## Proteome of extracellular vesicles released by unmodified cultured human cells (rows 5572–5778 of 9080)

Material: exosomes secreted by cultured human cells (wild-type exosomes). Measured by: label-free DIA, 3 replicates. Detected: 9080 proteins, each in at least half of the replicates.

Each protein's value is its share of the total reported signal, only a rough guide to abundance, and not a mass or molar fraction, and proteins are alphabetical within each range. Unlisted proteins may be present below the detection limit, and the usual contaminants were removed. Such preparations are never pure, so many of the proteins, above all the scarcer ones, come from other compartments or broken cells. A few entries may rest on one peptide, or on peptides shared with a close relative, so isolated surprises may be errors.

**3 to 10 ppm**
gene,name,annotated_in
AAMDC,Mth938 domain-containing protein,cytoplasm
ABCC5,ATP-binding cassette sub-family C member 5,basolateral cell membrane and Golgi
ABRAXAS1,BRCA1-A complex subunit Abraxas 1,nucleus
ACADS,"Short-chain specific acyl-CoA dehydrogenase, mitochondrial",mitochondrion
ADAM23,Disintegrin and metalloproteinase domain-containing protein 23,cell membrane and secreted
ADAMTSL1,ADAMTS-like protein 1,secreted and extracellular space
AKR1D1,Aldo-keto reductase family 1 member D1,cytoplasm
ALDH1A3,Retinaldehyde dehydrogenase 3,cytoplasm
ALDH1B1,"Aldehyde dehydrogenase X, mitochondrial",mitochondrion
ALDH3A2,Aldehyde dehydrogenase family 3 member A2,microsome membrane and endoplasmic reticulum
ALKBH1,Nucleic acid dioxygenase ALKBH1,nucleus and mitochondrion
ALMS1,Centrosome-associated protein ALMS1,cytoplasm and cytoskeleton
APOBEC3C,DNA dC->dU-editing enzyme APOBEC-3C,nucleus and cytoplasm
ARID3A,AT-rich interactive domain-containing protein 3A,nucleus and cytoplasm
ATP1A3,Sodium/potassium-transporting ATPase subunit alpha-3,cell membrane
ATP8A1,Phospholipid-transporting ATPase IA,cytoplasmic vesicle and secretory vesicle
BAZ1A,Bromodomain adjacent to zinc finger domain protein 1A,nucleus
BCL7C,B-cell CLL/lymphoma 7 protein family member C,
BET1L,BET1-like protein,Golgi
BIRC5,Baculoviral IAP repeat-containing protein 5,cytoplasm and nucleus
C3orf80,Uncharacterized membrane protein C3orf80,membrane
CAAP1,Caspase activity and apoptosis inhibitor 1,
CADM4,Cell adhesion molecule 4,membrane
CAMSAP1,Calmodulin-regulated spectrin-associated protein 1,cytoplasm and cytoskeleton
CCDC59,Thyroid transcription factor 1-associated protein 26,nucleus
CDC42EP2,Cdc42 effector protein 2,endomembrane system and cytoplasm
CDCA3,Cell division cycle-associated protein 3,cytoplasm and cytosol
CHIC2,Cysteine-rich hydrophobic domain-containing protein 2,cell membrane and cytoplasmic vesicle
CHURC1,Protein Churchill,
CKAP4,Cytoskeleton-associated protein 4,endoplasmic reticulum and cell membrane
CLCN5,H(+)/Cl(-) exchange transporter 5,Golgi and endosome membrane
CLUL1,Clusterin-like protein 1,secreted
COL1A1,Collagen alpha-1(I) chain,secreted and extracellular space
CRACR2A,EF-hand calcium-binding domain-containing protein 4B,cytoplasm and cytoskeleton
CRIM1,Cysteine-rich motor neuron 1 protein,secreted and cell membrane
CRYL1,Lambda-crystallin homolog,cytoplasm
CTSO,Cathepsin O,lysosome
CXCL12,Stromal cell-derived factor 1,secreted
DEPDC7,DEP domain-containing protein 7,
DHX37,Probable ATP-dependent RNA helicase DHX37,nucleus and nucleolus
DNAAF2,Protein kintoun,cytoplasm and dynein axonemal particle
DOCK4,Dedicator of cytokinesis protein 4,cell membrane and cell projection
DPH7,Diphthine methyltransferase,
EBNA1BP2,Probable rRNA-processing protein EBP2,nucleus and nucleolus
ECT2,Protein ECT2,nucleus and cytoplasm
EPCAM,Epithelial cell adhesion molecule,lateral cell membrane and cell junction
EPHB1,Ephrin type-B receptor 1,cell membrane and early endosome membrane
EPN1,Epsin-1,cytoplasm and cell membrane
ESF1,ESF1 homolog,nucleus and nucleolus
FAAP20,Fanconi anemia core complex-associated protein 20,nucleus and chromosome
FAHD1,"Oxaloacetate tautomerase FAHD1, mitochondrial",mitochondrion and cytoplasm
FAM117B,Protein FAM117B,
FAM234B,Protein FAM234B,membrane and Golgi
FAM241B,Protein FAM241B,membrane
FANCG,Fanconi anemia group G protein,nucleus and cytoplasm
FGFR4,Fibroblast growth factor receptor 4,cell membrane and endosome
FIGNL1,Fidgetin-like protein 1,nucleus and cytoplasm
FLRT2,Leucine-rich repeat transmembrane protein FLRT2,cell membrane and endoplasmic reticulum
FREM1,FRAS1-related extracellular matrix protein 1,secreted and extracellular space
FRRS1,Ferric-chelate reductase 1,membrane
FZD5,Frizzled-5,cell membrane and Golgi
FZD8,Frizzled-8,membrane and Golgi
GALNT11,Polypeptide N-acetylgalactosaminyltransferase 11,Golgi
GBA2,Non-lysosomal glucosylceramidase,endoplasmic reticulum and Golgi
GNG7,Guanine nucleotide-binding protein G(I)/G(S)/G(O) subunit gamma-7,cell membrane
GOLIM4,Golgi integral membrane protein 4,Golgi and endosome membrane
GPRC5B,G-protein coupled receptor family C group 5 member B,cell membrane and cytoplasmic vesicle membrane
GSTA4,Glutathione S-transferase A4,cytoplasm
H1-0,Histone H1.0,nucleus and chromosome
H1-10,Histone H1.10,nucleus and chromosome
HABP4,Intracellular hyaluronan-binding protein 4,nucleus and cytoplasm
HIRA,Protein HIRA,nucleus and pml body
HMGB1,High mobility group protein B1,nucleus and chromosome
HMMR,Hyaluronan mediated motility receptor,cell surface and cytoplasm
ILDR2,Immunoglobulin-like domain-containing receptor 2,endoplasmic reticulum and cell junction
INTS12,Integrator complex subunit 12,nucleus
INTS6,Integrator complex subunit 6,nucleus and chromosome
INTS8,Integrator complex subunit 8,nucleus and chromosome
KCTD15,BTB/POZ domain-containing protein KCTD15,nucleus
KITLG,Kit ligand,cell membrane and cytoplasm
KLHL8,Kelch-like protein 8,
KMT2C,Histone-lysine N-methyltransferase 2C,nucleus
KPTN,KICSTOR complex protein kaptin,lysosome and cell projection
LDLRAD3,Low-density lipoprotein receptor class A domain-containing protein 3,cell membrane
LFNG,"Beta-1,3-N-acetylglucosaminyltransferase lunatic fringe",Golgi
LINGO2,Leucine-rich repeat and immunoglobulin-like domain-containing nogo receptor-interacting protein 2,membrane
LIPH,Lipase member H,secreted and cell membrane
LMAN2L,VIP36-like protein,endoplasmic reticulum and Golgi
LPAR1,Lysophosphatidic acid receptor 1,cell surface and cell membrane
LPIN2,Phosphatidate phosphatase LPIN2,nucleus and cytoplasm
LRFN4,Leucine-rich repeat and fibronectin type-III domain-containing protein 4,membrane
LRR1,Leucine-rich repeat protein 1,nucleus
MAGI3,"Membrane-associated guanylate kinase, WW and PDZ domain-containing protein 3",cell membrane and cell junction
MAPK4,Mitogen-activated protein kinase 4,cytoplasm and nucleus
MAPKBP1,Mitogen-activated protein kinase-binding protein 1,cytoplasm and nucleus
MAZ,Myc-associated zinc finger protein,nucleus
MBD2,Methyl-CpG-binding domain protein 2,nucleus and chromosome
MCAT,"Malonyl-CoA-acyl carrier protein transacylase, mitochondrial",mitochondrion
MED19,Mediator of RNA polymerase II transcription subunit 19,nucleus
MED25,Mediator of RNA polymerase II transcription subunit 25,nucleus
MEGF9,Multiple epidermal growth factor-like domains protein 9,membrane
METTL18,Histidine protein methyltransferase 1 homolog,cytoplasm and cytosol
MIS12,Protein MIS12 homolog,chromosome and centromere
MMP13,Collagenase 3,secreted and extracellular space
MMP2,72 kDa type IV collagenase,secreted and extracellular space
MRPS16,Small ribosomal subunit protein bS16m,mitochondrion
MTMR8,"Phosphatidylinositol-3,5-bisphosphate 3-phosphatase MTMR8",nucleus
MTO1,"5-taurinomethyluridine-[tRNA] synthase subunit MTO1, mitochondrial",mitochondrion
MXD3,Max dimerization protein 3,nucleus
MYOM1,Myomesin-1,cytoplasm and myofibril
NBAS,NBAS subunit of NRZ tethering complex,cytoplasm and endoplasmic reticulum
NECTIN3,Nectin-3,cell membrane and postsynaptic cell membrane
NHEJ1,Non-homologous end-joining factor 1,nucleus and chromosome
NPRL2,GATOR1 complex protein NPRL2,lysosome
NUDT11,Diphosphoinositol polyphosphate phosphohydrolase 3-beta,cytoplasm
NUDT19,Acyl-coenzyme A diphosphatase NUDT19,peroxisome
NUSAP1,Nucleolar and spindle-associated protein 1,cytoplasm and nucleus
OGFRL1,Opioid growth factor receptor-like protein 1,
OGG1,N-glycosylase/DNA lyase,nucleus and nucleoplasm
P2RY1,P2Y purinoceptor 1,cell membrane
PATZ1,"POZ-, AT hook-, and zinc finger-containing protein 1",nucleus
PCK1,"Phosphoenolpyruvate carboxykinase, cytosolic [GTP]",cytoplasm and cytosol
PCNX3,Pecanex-like protein 3,membrane
PCYT1A,Choline-phosphate cytidylyltransferase A,cytoplasm and cytosol
PDHB,"Pyruvate dehydrogenase E1 component subunit beta, mitochondrial",mitochondrion
PELI1,E3 ubiquitin-protein ligase pellino homolog 1,chromosome
PHLDB3,Pleckstrin homology-like domain family B member 3,
PITPNM2,Membrane-associated phosphatidylinositol transfer protein 2,endomembrane system
PJA2,E3 ubiquitin-protein ligase Praja-2,cytoplasm and cell membrane
PLEKHA3,Pleckstrin homology domain-containing family A member 3,Golgi
PMPCB,Mitochondrial-processing peptidase subunit beta,mitochondrion
POLDIP3,Polymerase delta-interacting protein 3,nucleus and cytoplasm
POLI,DNA polymerase iota,nucleus
PPP2R2D,Serine/threonine-protein phosphatase 2A 55 kDa regulatory subunit B delta isoform,cytoplasm
PPP2R5B,Serine/threonine-protein phosphatase 2A 56 kDa regulatory subunit beta isoform,cytoplasm
PWWP2A,PWWP domain-containing protein 2A,nucleus
PYCR1,"Pyrroline-5-carboxylate reductase 1, mitochondrial",mitochondrion
QPRT,Nicotinate-nucleotide pyrophosphorylase [carboxylating],
RAPH1,Ras-associated and pleckstrin homology domains-containing protein 1,cell membrane and cell projection
RASA4,Ras GTPase-activating protein 4,cytoplasm and cytosol
RBCK1,RanBP-type and C3HC4-type zinc finger-containing protein 1,
RBM11,Splicing regulator RBM11,nucleus and nucleoplasm
RECQL5,ATP-dependent DNA helicase Q5,nucleus and nucleoplasm
REEP3,Receptor expression-enhancing protein 3,endoplasmic reticulum
RFWD3,E3 ubiquitin-protein ligase RFWD3,nucleus and pml body
RNF185,E3 ubiquitin-protein ligase RNF185,mitochondrion and endoplasmic reticulum
RNF5,E3 ubiquitin-protein ligase RNF5,cell membrane and mitochondrion
RUNDC3B,RUN domain-containing protein 3B,
S100A10,Protein S100-A10,
SAP30L,Histone deacetylase complex subunit SAP30L,nucleus and nucleolus
SASS6,Spindle assembly abnormal protein 6 homolog,cytoplasm and cytoskeleton
SCAI,Protein SCAI,membrane and nucleus
SCO2,"Protein SCO2 homolog, mitochondrial",mitochondrion
SCRN2,Secernin-2,
SEL1L,Protein sel-1 homolog 1,endoplasmic reticulum
SELENBP1,Methanethiol oxidase,nucleus and cytoplasm
SELENOF,Selenoprotein F,endoplasmic reticulum
SEMA4C,Semaphorin-4C,postsynaptic density membrane and cytoplasmic vesicle
SERGEF,Secretion-regulating guanine nucleotide exchange factor,cytoplasm and nucleus
SETD1B,Histone-lysine N-methyltransferase SETD1B,nucleus and chromosome
SF1,Splicing factor 1,nucleus
SLC35A4,SLC35A4 upstream open reading frame protein,mitochondrion
SLC38A7,Sodium-coupled neutral amino acid transporter 7,lysosome and cell projection
SLC6A9,Sodium- and chloride-dependent glycine transporter 1,cell membrane
SMPD4,Sphingomyelin phosphodiesterase 4,endoplasmic reticulum and Golgi
SMURF1,E3 ubiquitin-protein ligase SMURF1,cytoplasm and cell membrane
SNUPN,Snurportin-1,nucleus and cytoplasm
SNX22,Sorting nexin-22,cytoplasmic vesicle membrane
SRGAP1,SLIT-ROBO Rho GTPase-activating protein 1,
SSNA1,Microtubule nucleation factor SSNA1,nucleus and cytoplasm
SSU72,RNA polymerase II subunit A C-terminal domain phosphatase SSU72,nucleus and cytoplasm
SUCLA2,"Succinate--CoA ligase [ADP-forming] subunit beta, mitochondrial",mitochondrion
SUFU,Suppressor of fused homolog,cytoplasm and nucleus
SYNJ2BP,Synaptojanin-2-binding protein,mitochondrion
TACC3,Transforming acidic coiled-coil-containing protein 3,cytoplasm and cytoskeleton
TAF11,Transcription initiation factor TFIID subunit 11,nucleus
TBC1D32,Protein broad-minded,cytoplasm and cell projection
TFDP1,Transcription factor Dp-1,nucleus and cytoplasm
TGFB1I1,Transforming growth factor beta-1-induced transcript 1 protein,cell junction and focal adhesion
TLE4,Transducin-like enhancer protein 4,nucleus
TMEM185A/TMEM185B,Transmembrane protein 185A,cell projection and dendrite
TMF1,TATA element modulatory factor,cytoplasm and nucleus
TOR1AIP1,Torsin-1A-interacting protein 1,nucleus
TPRG1L,Tumor protein p63-regulated gene 1-like protein,cytoplasmic vesicle and secretory vesicle
TPX2,Targeting protein for Xklp2,nucleus and cytoplasm
TRABD2B,Metalloprotease TIKI2,cell membrane
TRAF3,TNF receptor-associated factor 3,cytoplasm and endosome
TRAF3IP1,TRAF3-interacting protein 1,cytoplasm and cytoskeleton
TRIM71,E3 ubiquitin-protein ligase TRIM71,cytoplasm and p-body
TSEN15,tRNA-splicing endonuclease subunit Sen15,nucleus and nucleolus
TTC39B,Tetratricopeptide repeat protein 39B,
UHRF2,E3 ubiquitin-protein ligase UHRF2,nucleus and chromosome
UNK,RING finger protein unkempt homolog,cytoplasm
UTP18,U3 small nucleolar RNA-associated protein 18 homolog,nucleus and nucleolus
WDR24,GATOR2 complex protein WDR24,lysosome
YIF1A,Protein YIF1A,endoplasmic reticulum and Golgi
ZBTB2,Zinc finger and BTB domain-containing protein 2,nucleus
ZCCHC24,Zinc finger CCHC domain-containing protein 24,
ZFYVE19,Abscission/NoCut checkpoint regulator,cytoplasm and cytoskeleton
ZMYM4,Zinc finger MYM-type protein 4,
ZNF101,Zinc finger protein 101,nucleus
ZNF620,Zinc finger protein 620,nucleus
ZNF627,Zinc finger protein 627,nucleus
ZNF684,Zinc finger protein 684,nucleus
ZNF724,Zinc finger protein 724,nucleus
ZNRF3,E3 ubiquitin-protein ligase ZNRF3,cell membrane
ZUP1,Zinc finger-containing ubiquitin peptidase 1,cytoplasm and nucleus